**Histone acetyltransferase type B catalytic subunit (HAT1) in Gallus gallus [F1P5A3]**

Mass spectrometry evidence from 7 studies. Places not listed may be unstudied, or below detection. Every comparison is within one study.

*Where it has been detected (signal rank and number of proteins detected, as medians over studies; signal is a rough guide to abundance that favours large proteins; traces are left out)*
* midbrain  #1500 of 5800 (1 study)
* DT40 cells  #1600 of 5100 (2 studies, 740 to 2400)
* chondrogenic micromass culture  #1900 of 5900 (1 study)
* bursa of Fabricius (Gallus gallus with Reticuloendotheliosis virus)  #2100 of 5600 (1 study)
* brain  #4000 of 6300 (1 study)

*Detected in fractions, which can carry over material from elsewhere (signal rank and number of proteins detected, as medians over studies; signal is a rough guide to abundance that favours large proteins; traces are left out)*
* DT40 cells, chromatin  #380 of 4200 (1 study)

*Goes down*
* day 15 vs day 1 of chondrogenic culture, in chondrogenic micromass cultures from chicken embryonic limb bud chondroprogenitor cells: 3.3× (n=3)
* day 6 vs day 1 of chondrogenic culture, in chondrogenic micromass cultures from chicken embryonic limb bud chondroprogenitor cells: 2.5× (n=3)

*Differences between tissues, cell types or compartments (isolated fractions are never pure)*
* migrasomes (collagen) vs cell body, in Gallus gallus embryo cells: 1.6× lower (n=3)
* migrasomes (trypsin) vs cell body, in Gallus gallus embryo cells: 1.5× lower (n=2)